LOC100192768 (Soluble epoxide hydrolase) in Zea mays

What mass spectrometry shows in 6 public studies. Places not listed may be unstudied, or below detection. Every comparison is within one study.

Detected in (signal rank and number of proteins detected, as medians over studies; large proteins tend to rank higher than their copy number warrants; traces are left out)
• root: #130 of 1600 (2 studies, 88 to 170)
• leaf: #860 of 1500 (3 studies, 850 to 920)

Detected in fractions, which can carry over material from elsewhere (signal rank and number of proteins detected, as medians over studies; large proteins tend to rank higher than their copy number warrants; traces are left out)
• root apoplast, apoplastic fluid: #320 of 1200 (1 study)

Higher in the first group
• drought (10 days) vs well-watered, in inbred B73 — RuBisCO-depleted leaf extracts of maize inbred B73 — 2.3x (n=3)